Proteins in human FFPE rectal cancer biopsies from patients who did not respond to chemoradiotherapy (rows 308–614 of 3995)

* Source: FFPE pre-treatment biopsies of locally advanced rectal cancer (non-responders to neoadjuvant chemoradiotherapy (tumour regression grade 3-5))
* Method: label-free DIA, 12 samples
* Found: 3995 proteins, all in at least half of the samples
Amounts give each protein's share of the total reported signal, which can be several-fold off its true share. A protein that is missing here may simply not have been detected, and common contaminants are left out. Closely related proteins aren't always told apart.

| gene name | amount (ppm) | detected in |
| --- | --- | --- |
| ACTA1 | 390 | 12/12 |
| ECI1 | 380 | 12/12 |
| CAPNS1 | 380 | 12/12 |
| GSTO1 | 380 | 12/12 |
| EEF1D | 380 | 12/12 |
| PSMA6 | 380 | 12/12 |
| SEC61B | 380 | 12/12 |
| ALDH2 | 380 | 12/12 |
| YWHAG | 380 | 12/12 |
| GDI2 | 380 | 12/12 |
| VAT1 | 380 | 12/12 |
| HSPA9 | 380 | 12/12 |
| SOD2 | 380 | 12/12 |
| CORO1A | 380 | 12/12 |
| TST | 380 | 12/12 |
| PGRMC1 | 380 | 12/12 |
| SLC25A24 | 380 | 12/12 |
| ERP44 | 370 | 12/12 |
| VDAC2 | 370 | 12/12 |
| PSMB6 | 370 | 12/12 |
| CAPN1 | 370 | 12/12 |
| THY1 | 370 | 12/12 |
| ASS1 | 370 | 12/12 |
| SERPINB6 | 370 | 12/12 |
| VAMP2/VAMP3 | 370 | 12/12 |
| CISD2 | 360 | 12/12 |
| RPS12 | 360 | 12/12 |
| PSMA5 | 360 | 12/12 |
| ABHD14B | 360 | 12/12 |
| PSMB8 | 360 | 12/12 |
| FBL | 360 | 12/12 |
| STOM | 360 | 12/12 |
| H1-0 | 350 | 12/12 |
| MRPL44 | 350 | 12/12 |
| EIF4H | 350 | 12/12 |
| ATP5ME | 350 | 12/12 |
| CBR1 | 350 | 12/12 |
| LSM3 | 350 | 12/12 |
| MUC2 | 350 | 12/12 |
| IGHG2 | 350 | 12/12 |
| SFPQ | 350 | 12/12 |
| CSTB | 350 | 12/12 |
| MYL12B/MYL12A | 350 | 12/12 |
| NANS | 350 | 12/12 |
| APOA1 | 350 | 12/12 |
| EIF4A3 | 350 | 12/12 |
| CLCA1 | 340 | 12/12 |
| PYGB | 340 | 12/12 |
| PCBD1 | 340 | 12/12 |
| TF | 340 | 12/12 |
| TSPO | 340 | 12/12 |
| CAMP | 340 | 12/12 |
| MAP2 | 340 | 12/12 |
| GLUD1 | 340 | 12/12 |
| P4HB | 340 | 12/12 |
| HNRNPH3 | 340 | 12/12 |
| SEPTIN2 | 340 | 12/12 |
| DECR1 | 340 | 12/12 |
| TXNDC5 | 330 | 12/12 |
| PSMB9 | 330 | 12/12 |
| KHDRBS1 | 330 | 12/12 |
| HNRNPAB | 330 | 12/12 |
| PPA1 | 330 | 12/12 |
| HLA-A | 330 | 12/12 |
| PLEC | 330 | 12/12 |
| ANXA6 | 330 | 12/12 |
| ALDH9A1 | 330 | 12/12 |
| CES2 | 330 | 12/12 |
| LYPLA1 | 330 | 12/12 |
| ANXA1 | 330 | 12/12 |
| RBM3 | 330 | 12/12 |
| AHCY | 330 | 12/12 |
| ETFA | 330 | 12/12 |
| CTSB | 320 | 12/12 |
| ATP5F1C | 320 | 12/12 |
| ATP1A1 | 320 | 12/12 |
| CALM1/CALM2/CALM3 | 320 | 12/12 |
| PSMB2 | 320 | 12/12 |
| PRTN3 | 320 | 12/12 |
| TTN | 320 | 12/12 |
| SSR4 | 320 | 12/12 |
| SULT1A1 | 310 | 12/12 |
| CNDP2 | 310 | 12/12 |
| ACAA2 | 310 | 12/12 |
| MDH1 | 310 | 12/12 |
| SLIRP | 310 | 12/12 |
| HNRNPA3 | 310 | 12/12 |
| SHMT2 | 310 | 12/12 |
| RPS29 | 310 | 12/12 |
| ANP32A | 300 | 12/12 |
| IGKV3D-11/IGKV3-11 | 300 | 12/12 |
| UQCRFS1 | 300 | 12/12 |
| CAPZA1 | 300 | 12/12 |
| ACTR3 | 300 | 12/12 |
| ANXA3 | 300 | 12/12 |
| RAB14 | 300 | 12/12 |
| PSAP | 300 | 12/12 |
| ACO1 | 300 | 12/12 |
| SAR1A | 300 | 12/12 |
| MTCH2 | 300 | 12/12 |
| PSMA4 | 300 | 12/12 |
| COX7A2 | 300 | 12/12 |
| HPX | 300 | 12/12 |
| COL6A2 | 290 | 12/12 |
| LCN2 | 290 | 12/12 |
| RHOC/RHOA | 290 | 12/12 |
| EIF5A | 290 | 12/12 |
| RPL32 | 290 | 12/12 |
| GSTK1 | 290 | 12/12 |
| RPL37A | 290 | 12/12 |
| PTBP1 | 290 | 12/12 |
| FTL | 280 | 12/12 |
| ACADVL | 280 | 12/12 |
| PSMA7 | 280 | 12/12 |
| IDH2 | 280 | 12/12 |
| TAPBP | 280 | 12/12 |
| S100A9 | 280 | 12/12 |
| DAD1 | 280 | 12/12 |
| FN1 | 280 | 12/12 |
| RPL38 | 280 | 12/12 |
| PRDX4 | 280 | 12/12 |
| IGLC2/IGLC3 | 280 | 12/12 |
| RAB33B | 270 | 12/12 |
| CCT8 | 270 | 12/12 |
| GNG5 | 270 | 12/12 |
| DPT | 270 | 12/12 |
| SUCLG2 | 270 | 12/12 |
| HNRNPH1 | 270 | 12/12 |
| EEF1B2 | 270 | 12/12 |
| LCP1 | 270 | 12/12 |
| FKBP2 | 270 | 12/12 |
| CALR | 270 | 12/12 |
| PSMB4 | 270 | 12/12 |
| HMGB1 | 270 | 12/12 |
| ACTR1B/ACTR1A | 270 | 12/12 |
| UGP2 | 270 | 12/12 |
| MATR3 | 270 | 12/12 |
| ATP5F1EP2 | 270 | 12/12 |
| RPLP2 | 260 | 12/12 |
| SUB1 | 260 | 12/12 |
| GPA33 | 260 | 12/12 |
| RSU1 | 260 | 12/12 |
| AOC3 | 260 | 12/12 |
| HADH | 260 | 12/12 |
| NACA | 260 | 12/12 |
| MYL9 | 260 | 12/12 |
| RPS24 | 260 | 12/12 |
| NIPSNAP2 | 260 | 12/12 |
| SND1 | 260 | 12/12 |
| RPN2 | 260 | 12/12 |
| LRRC59 | 260 | 12/12 |
| CAPZB | 260 | 12/12 |
| PDIA4 | 260 | 12/12 |
| GUSB | 260 | 12/12 |
| RAB25 | 250 | 12/12 |
| MGST1 | 250 | 12/12 |
| RNASE2 | 250 | 12/12 |
| NDUFA13 | 250 | 12/12 |
| FABP3 | 250 | 12/12 |
| RAC1 | 250 | 12/12 |
| ATP5PB | 250 | 12/12 |
| PSMA3 | 250 | 12/12 |
| IDH3A | 250 | 12/12 |
| GOT1 | 250 | 12/12 |
| ALYREF | 240 | 12/12 |
| PGLS | 240 | 12/12 |
| SLC25A11 | 240 | 12/12 |
| ADH1B/ADH1C | 240 | 12/12 |
| CYB5R3 | 240 | 12/12 |
| MVP | 240 | 12/12 |
| UQCR10 | 240 | 12/12 |
| VIL1 | 240 | 12/12 |
| RAB1A | 240 | 12/12 |
| TRAP1 | 240 | 12/12 |
| HNRNPF | 240 | 12/12 |
| PRRC1 | 240 | 12/12 |
| ABHD11 | 240 | 12/12 |
| CAP1 | 240 | 12/12 |
| PGRMC2 | 240 | 12/12 |
| DCXR | 240 | 12/12 |
| LTA4H | 240 | 12/12 |
| REG4 | 230 | 12/12 |
| BLVRB | 230 | 12/12 |
| NDUFS3 | 230 | 12/12 |
| UBE2V1 | 230 | 12/12 |
| NAMPT | 230 | 12/12 |
| RPN1 | 230 | 12/12 |
| LAMP1 | 230 | 12/12 |
| ARPC1B | 230 | 12/12 |
| UBE2D3 | 230 | 12/12 |
| ABCF2 | 230 | 12/12 |
| NAGK | 230 | 12/12 |
| ERH | 230 | 12/12 |
| FGG | 230 | 12/12 |
| FUCA1 | 230 | 12/12 |
| TMED10 | 230 | 12/12 |
| HINT1 | 230 | 12/12 |
| GSR | 220 | 12/12 |
| CDH17 | 220 | 12/12 |
| ATP1B1 | 220 | 12/12 |
| PGM1 | 220 | 12/12 |
| LAP3 | 220 | 12/12 |
| TPD52 | 220 | 12/12 |
| IGLL5 | 220 | 12/12 |
| C3 | 220 | 12/12 |
| FKBP3 | 220 | 12/12 |
| LMAN2 | 220 | 12/12 |
| CDC42 | 220 | 12/12 |
| CDH1 | 220 | 12/12 |
| TMED9 | 220 | 12/12 |
| GLO1 | 220 | 12/12 |
| ACTN4 | 220 | 12/12 |
| LSM6 | 220 | 12/12 |
| STOML2 | 220 | 12/12 |
| NONO | 220 | 12/12 |
| MAGOH/MAGOHB | 220 | 12/12 |
| ACAT1 | 220 | 12/12 |
| PRG3 | 210 | 12/12 |
| MRPS34 | 210 | 12/12 |
| SNRPGP15/SNRPG | 210 | 12/12 |
| EIF2S1 | 210 | 12/12 |
| COPB1 | 210 | 12/12 |
| GFUS | 210 | 12/12 |
| DDRGK1 | 210 | 12/12 |
| CHCHD2 | 210 | 12/12 |
| ALDH1B1 | 210 | 12/12 |
| NDUFA4 | 210 | 12/12 |
| ASAH1 | 210 | 12/12 |
| NDUFA6 | 210 | 12/12 |
| CHID1 | 210 | 12/12 |
| HSD17B4 | 210 | 12/12 |
| SYNGR2 | 210 | 12/12 |
| DYNLL1 | 210 | 12/12 |
| MPST | 210 | 12/12 |
| FGA | 210 | 12/12 |
| RPRD1B | 200 | 12/12 |
| YWHAH | 200 | 12/12 |
| TYMP | 200 | 12/12 |
| SNRPA1 | 200 | 12/12 |
| CCT7 | 200 | 12/12 |
| CD44 | 200 | 12/12 |
| CMBL | 200 | 11/12 |
| PRPS2 | 200 | 12/12 |
| CCT2 | 200 | 12/12 |
| RAB5A | 200 | 12/12 |
| LTF | 200 | 12/12 |
| APEX1 | 200 | 12/12 |
| OTUB1 | 200 | 12/12 |
| IGLC7/IGLL5 | 200 | 12/12 |
| EZR | 200 | 12/12 |
| YBX1 | 200 | 12/12 |
| PNP | 200 | 12/12 |
| SEC61A1 | 200 | 12/12 |
| B2M | 200 | 12/12 |
| HNRNPUL2 | 200 | 12/12 |
| HIBCH | 200 | 12/12 |
| CLPP | 200 | 12/12 |
| UGDH | 200 | 12/12 |
| NDUFC2 | 200 | 12/12 |
| TFG | 200 | 12/12 |
| SLC4A1 | 200 | 12/12 |
| CAT | 200 | 12/12 |
| EIF3E | 200 | 12/12 |
| SEC11A | 190 | 12/12 |
| SERBP1 | 190 | 12/12 |
| HEXB | 190 | 12/12 |
| CCT5 | 190 | 12/12 |
| PLD3 | 190 | 12/12 |
| QDPR | 190 | 12/12 |
| FUBP1 | 190 | 12/12 |
| CNN1 | 190 | 12/12 |
| SNRPA | 190 | 12/12 |
| BSG | 190 | 12/12 |
| ELOB | 190 | 12/12 |
| NDUFB4 | 190 | 12/12 |
| RCN1 | 190 | 12/12 |
| PAFAH1B3 | 190 | 12/12 |
| GNAI2 | 190 | 12/12 |
| H1-2 | 190 | 12/12 |
| LUM | 190 | 12/12 |
| BUB3 | 190 | 12/12 |
| CPA3 | 190 | 12/12 |
| MTDH | 190 | 12/12 |
| ARPIN | 190 | 12/12 |
| VCL | 190 | 12/12 |
| SNX3 | 190 | 12/12 |
| PSME2 | 190 | 12/12 |
| EIF4B | 180 | 12/12 |
| CCT3 | 180 | 12/12 |
| MSN | 180 | 12/12 |
| SPCS2 | 180 | 12/12 |
| LIMA1 | 180 | 12/12 |
| UQCRB | 180 | 12/12 |
| SRSF7 | 180 | 12/12 |
| PSMB3 | 180 | 12/12 |
| SH3BGRL | 180 | 12/12 |
| HNRNPL | 180 | 12/12 |
| LSM8 | 180 | 12/12 |
| IGKV4-1 | 180 | 12/12 |
| NUTF2 | 180 | 12/12 |
| LASP1 | 180 | 12/12 |
| CEACAM5 | 180 | 12/12 |
| SYPL1 | 180 | 12/12 |
| PDCD4 | 180 | 12/12 |
| SPCS3 | 180 | 12/12 |
| DDX3X/DDX3Y | 180 | 12/12 |
| PLIN3 | 180 | 12/12 |